== taste receptor, type 1, member 2 (Iffo2), Rattus norvegicus [ENSRNOP00000062857] ==

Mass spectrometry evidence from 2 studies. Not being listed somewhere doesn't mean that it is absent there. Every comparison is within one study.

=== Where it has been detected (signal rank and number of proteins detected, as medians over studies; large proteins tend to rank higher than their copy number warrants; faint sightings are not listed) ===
- right ventricle | rank 300 of 5300 (1 study)
- left ventricle | rank 320 of 5400 (1 study)
- right atrium | rank 410 of 5700 (1 study)
- left atrium | rank 440 of 5600 (1 study)
- INS-1E cells | rank 4500 of 10000 (1 study)

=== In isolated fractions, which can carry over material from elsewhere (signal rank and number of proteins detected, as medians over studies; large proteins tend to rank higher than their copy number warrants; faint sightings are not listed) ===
- INS-1E cells, nucleus | rank 2100 of 9300 (1 study)

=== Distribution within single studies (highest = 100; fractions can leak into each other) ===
- right ventricle 100, left ventricle 89, right atrium 63, left atrium 46
- fractions of INS-1E cells: nucleus 100, cytoplasm 46, whole 23, membranes 18

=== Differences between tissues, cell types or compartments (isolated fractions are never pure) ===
- Rattus norvegicus INS-1E cells; nucleus vs total lysate: 3.7-fold higher (n=3)
- heart tissue of rats; left atrium vs left ventricle: 1.9-fold lower (n=3)
- heart tissue of rats; right atrium vs right ventricle: 1.6-fold lower (n=3)